Glycine max GLYMA_15G050200 Actin

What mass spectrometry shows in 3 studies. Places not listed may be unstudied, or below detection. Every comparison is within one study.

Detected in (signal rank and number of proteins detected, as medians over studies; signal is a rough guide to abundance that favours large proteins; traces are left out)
• leaf — rank 170 of 1300 (2 studies, 140 to 190)
• leaf (Glycine max with Tetranychus urticae) — rank 210 of 840 (1 study)
• root — rank 880 of 5500 (1 study)

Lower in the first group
• Tetranychus urticae infestation (21 days) vs not infested — leaves of soybean plants (Glycine max) — 2.3-fold (n=3)